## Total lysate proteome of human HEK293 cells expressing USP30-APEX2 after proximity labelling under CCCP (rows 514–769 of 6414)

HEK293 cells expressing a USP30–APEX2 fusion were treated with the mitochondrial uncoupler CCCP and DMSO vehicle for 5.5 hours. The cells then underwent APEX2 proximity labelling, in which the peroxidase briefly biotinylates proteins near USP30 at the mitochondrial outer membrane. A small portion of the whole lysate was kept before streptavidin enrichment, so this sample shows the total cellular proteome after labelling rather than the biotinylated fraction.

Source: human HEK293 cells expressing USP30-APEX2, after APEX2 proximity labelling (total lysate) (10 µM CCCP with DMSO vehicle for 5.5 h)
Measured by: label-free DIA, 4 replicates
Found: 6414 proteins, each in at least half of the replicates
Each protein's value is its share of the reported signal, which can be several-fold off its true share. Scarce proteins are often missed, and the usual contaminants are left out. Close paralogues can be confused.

LMAN1 (Protein ERGIC-53): 0.029%
GSPT1 (Eukaryotic peptide chain release factor GTP-binding subunit ERF3A): 0.028%
HM13 (Signal peptide peptidase): 0.028%
RBM39 (RNA-binding protein 39): 0.028%
UROD (Uroporphyrinogen decarboxylase): 0.028%
ARRB2 (Beta-arrestin-2): 0.028%
PGP (Glycerol-3-phosphate phosphatase): 0.028%
CAPZA1 (F-actin-capping protein subunit alpha-1): 0.028%
DDX17 (Probable ATP-dependent RNA helicase DDX17): 0.028%
AIFM1 (Apoptosis-inducing factor 1, mitochondrial): 0.028%
BUB3 (Mitotic checkpoint protein BUB3): 0.028%
SUMO1 (Small ubiquitin-related modifier 1): 0.028%
EIF3I (Eukaryotic translation initiation factor 3 subunit I): 0.028%
PSMD14 (26S proteasome non-ATPase regulatory subunit 14): 0.028%
PSMD8 (26S proteasome non-ATPase regulatory subunit 8): 0.028%
STT3A (Dolichyl-diphosphooligosaccharide--protein glycosyltransferase subunit STT3A): 0.028%
DNPH1 (5-hydroxymethyl-dUMP N-hydrolase): 0.027%
VCL (Vinculin): 0.027%
CMPK1 (UMP-CMP kinase): 0.027%
FAF1 (FAS-associated factor 1): 0.027%
OTUB1 (Ubiquitin thioesterase OTUB1): 0.027%
HARS1 (Histidine--tRNA ligase, cytoplasmic): 0.027%
DEK (Protein DEK): 0.027%
RAB6A (Ras-related protein Rab-6A): 0.027%
LAMP2 (Lysosome-associated membrane glycoprotein 2): 0.027%
SEC61A1 (Protein transport protein Sec61 subunit alpha isoform 1): 0.027%
SSRP1 (FACT complex subunit SSRP1): 0.027%
TXNDC5 (Thioredoxin domain-containing protein 5): 0.027%
RNH1 (Ribonuclease inhibitor): 0.027%
ACAT2 (Acetyl-CoA acetyltransferase, cytosolic): 0.027%
GLUD1 (Glutamate dehydrogenase 1, mitochondrial): 0.027%
SF3B1 (Splicing factor 3B subunit 1): 0.027%
DLAT (Dihydrolipoyllysine-residue acetyltransferase component of pyruvate dehydrogenase complex, mitochondrial): 0.026%
VPS35 (Vacuolar protein sorting-associated protein 35): 0.026%
IRS4 (Insulin receptor substrate 4): 0.026%
CNPY2 (Protein canopy homolog 2): 0.026%
RCC1 (Regulator of chromosome condensation): 0.026%
PRPF8 (Pre-mRNA-processing-splicing factor 8): 0.026%
UBE2I (SUMO-conjugating enzyme UBC9): 0.026%
IQGAP1 (Ras GTPase-activating-like protein IQGAP1): 0.026%
XPO1 (Exportin-1): 0.026%
SAE1 (SUMO-activating enzyme subunit 1): 0.026%
PPIF (Peptidyl-prolyl cis-trans isomerase F, mitochondrial): 0.026%
H2AC21 (Histone H2A type 2-B): 0.026%
UBE2D2 (Ubiquitin-conjugating enzyme E2 D2): 0.026%
RTCB (RNA-splicing ligase RtcB homolog): 0.026%
QARS1 (Glutamine--tRNA ligase): 0.026%
GRB2 (Growth factor receptor-bound protein 2): 0.026%
BTF3L4 (Transcription factor BTF3 homolog 4): 0.026%
GLOD4 (Glyoxalase domain-containing protein 4): 0.026%
CACYBP (Calcyclin-binding protein): 0.026%
MAT2A (S-adenosylmethionine synthase isoform type-2): 0.026%
BZW2 (eIF5-mimic protein 1): 0.026%
MYH10 (Myosin-10): 0.026%
GATD3 (Glutamine amidotransferase-like class 1 domain-containing protein 3, mitochondrial): 0.026%
EIF3C (Eukaryotic translation initiation factor 3 subunit C): 0.025%
ZNF207 (BUB3-interacting and GLEBS motif-containing protein ZNF207): 0.025%
EIF2S2 (Eukaryotic translation initiation factor 2 subunit 2): 0.025%
MCM7 (DNA replication licensing factor MCM7): 0.025%
LARS1 (Leucine--tRNA ligase, cytoplasmic): 0.025%
EPPK1 (Epiplakin): 0.025%
API5 (Apoptosis inhibitor 5): 0.025%
EWSR1 (RNA-binding protein EWS): 0.025%
SDHA (Succinate dehydrogenase [ubiquinone] flavoprotein subunit, mitochondrial): 0.025%
PPP2CA (Serine/threonine-protein phosphatase 2A catalytic subunit alpha isoform): 0.025%
HDGF (Hepatoma-derived growth factor): 0.025%
LBR (Delta(14)-sterol reductase LBR): 0.025%
MAP4 (Microtubule-associated protein 4): 0.025%
TMEM109 (Voltage-gated monoatomic cation channel TMEM109): 0.025%
PDCD6IP (Programmed cell death 6-interacting protein): 0.025%
RPS17 (Small ribosomal subunit protein eS17): 0.025%
PSMD13 (26S proteasome non-ATPase regulatory subunit 13): 0.025%
MARS1 (Methionine--tRNA ligase, cytoplasmic): 0.025%
PSMC2 (26S proteasome regulatory subunit 7): 0.025%
LTA4H (Leukotriene A-4 hydrolase): 0.025%
EIF1AY/EIF1AX (Eukaryotic translation initiation factor 1A, Y-chromosomal): 0.025%
PSMC5 (26S proteasome regulatory subunit 8): 0.025%
PSMD7 (26S proteasome non-ATPase regulatory subunit 7): 0.025%
RBM8A (RNA-binding protein 8A): 0.025%
CAPZB (F-actin-capping protein subunit beta): 0.025%
CTSD (Cathepsin D): 0.025%
SARS1 (Serine--tRNA ligase, cytoplasmic): 0.025%
ATP5PB (ATP synthase peripheral stalk subunit b, mitochondrial): 0.024%
ISOC1 (Isochorismatase domain-containing protein 1): 0.024%
SEC61B (Protein transport protein Sec61 subunit beta): 0.024%
AARS1 (Alanine--tRNA ligase, cytoplasmic): 0.024%
EMG1 (Ribosomal RNA small subunit methyltransferase NEP1): 0.024%
ETF1 (Eukaryotic peptide chain release factor subunit 1): 0.024%
ESD (S-formylglutathione hydrolase): 0.024%
UQCRC1 (Cytochrome b-c1 complex subunit 1, mitochondrial): 0.024%
SLIRP (SRA stem-loop-interacting RNA-binding protein, mitochondrial): 0.024%
SF3B2 (Splicing factor 3B subunit 2): 0.024%
ATAD3A (ATPase family AAA domain-containing protein 3A): 0.024%
ANP32E (Acidic leucine-rich nuclear phosphoprotein 32 family member E): 0.024%
U2AF2 (Splicing factor U2AF 65 kDa subunit): 0.024%
EIF3K (Eukaryotic translation initiation factor 3 subunit K): 0.024%
PSIP1 (PC4 and SFRS1-interacting protein): 0.024%
ACO2 (Aconitate hydratase, mitochondrial): 0.024%
DUT (Deoxyuridine 5'-triphosphate nucleotidohydrolase, mitochondrial): 0.024%
SSR1 (Translocon-associated protein subunit alpha): 0.024%
TFAM (Transcription factor A, mitochondrial): 0.024%
PFAS (Phosphoribosylformylglycinamidine synthase): 0.023%
PAFAH1B3 (Platelet-activating factor acetylhydrolase IB subunit alpha1): 0.023%
VARS1 (Valine--tRNA ligase): 0.023%
TCOF1 (Treacle protein): 0.023%
SRRT (Serrate RNA effector molecule homolog): 0.023%
TCERG1 (Transcription elongation regulator 1): 0.023%
MAPK1 (Mitogen-activated protein kinase 1): 0.023%
AHNAK (Neuroblast differentiation-associated protein AHNAK): 0.023%
RTN3 (Reticulon-3): 0.023%
CTPS1 (CTP synthase 1): 0.023%
EIF3F (Eukaryotic translation initiation factor 3 subunit F): 0.023%
NUDT21 (Cleavage and polyadenylation specificity factor subunit 5): 0.023%
PSME1 (Proteasome activator complex subunit 1): 0.023%
MCM6 (DNA replication licensing factor MCM6): 0.023%
SLC1A5 (Neutral amino acid transporter B(0)): 0.023%
WDR77 (Methylosome protein WDR77): 0.023%
BASP1 (Brain acid soluble protein 1): 0.023%
PIN4 (Peptidyl-prolyl cis-trans isomerase NIMA-interacting 4): 0.023%
YARS1 (Tyrosine--tRNA ligase, cytoplasmic): 0.023%
HSD17B12 (Very-long-chain 3-oxoacyl-CoA reductase): 0.023%
PRPS2 (Ribose-phosphate pyrophosphokinase 2): 0.023%
PNP (Purine nucleoside phosphorylase): 0.023%
PSMC6 (26S proteasome regulatory subunit 10B): 0.023%
HNRNPH3 (Heterogeneous nuclear ribonucleoprotein H3): 0.023%
FH (Fumarate hydratase, mitochondrial): 0.023%
IPO7 (Importin-7): 0.023%
S100A11 (Protein S100-A11): 0.023%
RTN4 (Reticulon-4): 0.023%
CAD (Multifunctional protein CAD): 0.023%
ABCF2 (ATP-binding cassette sub-family F member 2): 0.023%
NUP210 (Nuclear pore membrane glycoprotein 210): 0.023%
MCM4 (DNA replication licensing factor MCM4): 0.022%
HDLBP (Vigilin): 0.022%
PGLS (6-phosphogluconolactonase): 0.022%
RANGAP1 (Ran GTPase-activating protein 1): 0.022%
CPNE3 (Copine-3): 0.022%
HMGN1 (Non-histone chromosomal protein HMG-14): 0.022%
GCN1 (Stalled ribosome sensor GCN1): 0.022%
IDH3A (Isocitrate dehydrogenase [NAD] subunit alpha, mitochondrial): 0.022%
CKAP4 (Cytoskeleton-associated protein 4): 0.022%
SMC3 (Structural maintenance of chromosomes protein 3): 0.022%
MAVS (Mitochondrial antiviral-signaling protein): 0.022%
PSMD6 (26S proteasome non-ATPase regulatory subunit 6): 0.022%
GNB4 (Guanine nucleotide-binding protein subunit beta-4): 0.022%
LRRC47 (Leucine-rich repeat-containing protein 47): 0.022%
VAPA (Vesicle-associated membrane protein-associated protein A): 0.022%
NAMPT (Nicotinamide phosphoribosyltransferase): 0.022%
EIF2S3 (Eukaryotic translation initiation factor 2 subunit 3): 0.022%
ARF4 (ADP-ribosylation factor 4): 0.022%
PRMT5 (Protein arginine N-methyltransferase 5): 0.022%
LMNA (Prelamin-A/C): 0.022%
DDX6 (Probable ATP-dependent RNA helicase DDX6): 0.022%
RPN2 (Dolichyl-diphosphooligosaccharide--protein glycosyltransferase subunit 2): 0.022%
CDC42 (Cell division control protein 42 homolog): 0.022%
APEX1 (DNA repair nuclease/redox regulator APEX1): 0.022%
ACTR2 (Actin-related protein 2): 0.022%
SNRNP200 (U5 small nuclear ribonucleoprotein 200 kDa helicase): 0.022%
NCK1 (SH2/SH3 adapter protein NCK1): 0.022%
ELOB (Elongin-B): 0.022%
SAFB (Scaffold attachment factor B1): 0.022%
RAC1 (Ras-related C3 botulinum toxin substrate 1): 0.022%
ATXN10 (Ataxin-10): 0.021%
PDHB (Pyruvate dehydrogenase E1 component subunit beta, mitochondrial): 0.021%
DDX46 (Probable ATP-dependent RNA helicase DDX46): 0.021%
STUB1 (E3 ubiquitin-protein ligase CHIP): 0.021%
APMAP (Adipocyte plasma membrane-associated protein): 0.021%
MPST (3-mercaptopyruvate sulfurtransferase): 0.021%
CRKL (Crk-like protein): 0.021%
CHMP4B (Charged multivesicular body protein 4b): 0.021%
CIAPIN1 (Anamorsin): 0.021%
ARPC4 (Actin-related protein 2/3 complex subunit 4): 0.021%
IARS1 (Isoleucine--tRNA ligase, cytoplasmic): 0.021%
GSPT2 (Eukaryotic peptide chain release factor GTP-binding subunit ERF3B): 0.021%
SKP1 (S-phase kinase-associated protein 1): 0.021%
AGK (Acylglycerol kinase, mitochondrial): 0.021%
ATXN2L (Ataxin-2-like protein): 0.021%
SLC3A2 (Amino acid transporter heavy chain SLC3A2): 0.021%
FARSB (Phenylalanine--tRNA ligase beta subunit): 0.021%
PCBD1 (Pterin-4-alpha-carbinolamine dehydratase): 0.021%
CPSF6 (Cleavage and polyadenylation specificity factor subunit 6): 0.021%
TOMM22 (Mitochondrial import receptor subunit TOM22 homolog): 0.021%
NANS (N-acetylneuraminate-9-phosphate synthase): 0.021%
MAP2K1 (Dual specificity mitogen-activated protein kinase kinase 1): 0.021%
SSR4 (Translocon-associated protein subunit delta): 0.021%
TRIR (Telomerase RNA component interacting RNase): 0.021%
DLD (Dihydrolipoyl dehydrogenase, mitochondrial): 0.02%
CAPRIN1 (Caprin-1): 0.02%
DNAJC7 (DnaJ homolog subfamily C member 7): 0.02%
G6PD (Glucose-6-phosphate 1-dehydrogenase): 0.02%
CDV3 (Protein CDV3 homolog): 0.02%
SNRPC (U1 small nuclear ribonucleoprotein C): 0.02%
GOT1 (Aspartate aminotransferase, cytoplasmic): 0.02%
GOLGB1 (Golgin subfamily B member 1): 0.02%
CMBL (Carboxymethylenebutenolidase homolog): 0.02%
RBBP4 (Histone-binding protein RBBP4): 0.02%
PYGB (Glycogen phosphorylase, brain form): 0.02%
TFG (Protein TFG): 0.02%
RFC5 (Replication factor C subunit 5): 0.02%
DCTPP1 (dCTP pyrophosphatase 1): 0.02%
SF3A1 (Splicing factor 3A subunit 1): 0.02%
SMS (Spermine synthase): 0.02%
SUPT6H (Transcription elongation factor SPT6): 0.02%
SORD (Sorbitol dehydrogenase): 0.02%
SYAP1 (Synapse-associated protein 1): 0.02%
ACTN4 (Alpha-actinin-4): 0.02%
RNPS1 (RNA-binding protein with serine-rich domain 1): 0.02%
HGS (Hepatocyte growth factor-regulated tyrosine kinase substrate): 0.02%
RBM14 (RNA-binding protein 14): 0.02%
TBCB (Tubulin-folding cofactor B): 0.02%
SFXN1 (Sideroflexin-1): 0.02%
BLMH (Bleomycin hydrolase): 0.02%
DENR (Density-regulated protein): 0.02%
NDUFV2 (NADH dehydrogenase [ubiquinone] flavoprotein 2, mitochondrial): 0.02%
ALDH9A1 (4-trimethylaminobutyraldehyde dehydrogenase): 0.02%
RTRAF (RNA transcription, translation and transport factor protein): 0.02%
RALYL (RNA-binding Raly-like protein): 0.02%
PGAM5 (Serine/threonine-protein phosphatase PGAM5, mitochondrial): 0.02%
TTLL12 (Tubulin--tyrosine ligase-like protein 12): 0.02%
MYG1 (MYG1 exonuclease): 0.02%
ARMT1 (Damage-control phosphatase ARMT1): 0.02%
USP5 (Ubiquitin carboxyl-terminal hydrolase 5): 0.02%
SF3A3 (Splicing factor 3A subunit 3): 0.02%
UBE2K (Ubiquitin-conjugating enzyme E2 K): 0.02%
ARL8B (ADP-ribosylation factor-like protein 8B): 0.02%
HSD17B4 (Peroxisomal multifunctional enzyme type 2): 0.02%
GMPS (GMP synthase [glutamine-hydrolyzing]): 0.02%
HCFC1 (Host cell factor 1): 0.019%
LARP1 (La-related protein 1): 0.019%
CHMP1A (Charged multivesicular body protein 1a): 0.019%
RECQL (ATP-dependent DNA helicase Q1): 0.019%
RPL36AL (Ribosomal protein eL42-like): 0.019%
VPS26A (Vacuolar protein sorting-associated protein 26A): 0.019%
ADSS2 (Adenylosuccinate synthetase isozyme 2): 0.019%
LSM8 (U6 snRNA-associated Sm-like protein LSm8): 0.019%
STRAP (Serine-threonine kinase receptor-associated protein): 0.019%
PIK3AP1 (Phosphoinositide 3-kinase adapter protein 1): 0.019%
WASH6P (WAS protein family homolog 6): 0.019%
CNDP2 (Cytosolic non-specific dipeptidase): 0.019%
BUB1 (Mitotic checkpoint serine/threonine-protein kinase BUB1): 0.019%
PSMD2 (26S proteasome non-ATPase regulatory subunit 2): 0.019%
ECHS1 (Enoyl-CoA hydratase, mitochondrial): 0.019%
VPS29 (Vacuolar protein sorting-associated protein 29): 0.019%
ASNS (Asparagine synthetase [glutamine-hydrolyzing]): 0.019%
RDX (Radixin): 0.019%
PSMB5 (Proteasome subunit beta type-5): 0.019%
AKR1A1 (Aldo-keto reductase family 1 member A1): 0.019%
ACTR3 (Actin-related protein 3): 0.019%
SNRPF (Small nuclear ribonucleoprotein F): 0.019%
RBM4 (RNA-binding protein 4): 0.019%
APEH (Acylamino-acid-releasing enzyme): 0.019%
SRRM1 (Serine/arginine repetitive matrix protein 1): 0.019%
PFDN6 (Prefoldin subunit 6): 0.019%
USP14 (Ubiquitin carboxyl-terminal hydrolase 14): 0.019%
DNAJA1 (DnaJ homolog subfamily A member 1): 0.019%
CSDE1 (Cold shock domain-containing protein E1): 0.019%